Carboxypeptidase (PLEOSDRAFT_1066015), Pleurotus ostreatus

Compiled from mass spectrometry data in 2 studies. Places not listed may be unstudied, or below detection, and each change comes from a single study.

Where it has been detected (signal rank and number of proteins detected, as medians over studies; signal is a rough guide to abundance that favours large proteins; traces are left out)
- cultured cells: rank 130 of 3500 (2 studies, 45 to 220)

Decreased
- xylose only vs glucose only as carbon source [Pleurotus ostreatus mycelium grown in submerged culture]: 2.9× (n=2)
- 30% glucose/70% xylose vs glucose only as carbon source [Pleurotus ostreatus mycelium grown in submerged culture]: 1.7× (n=2)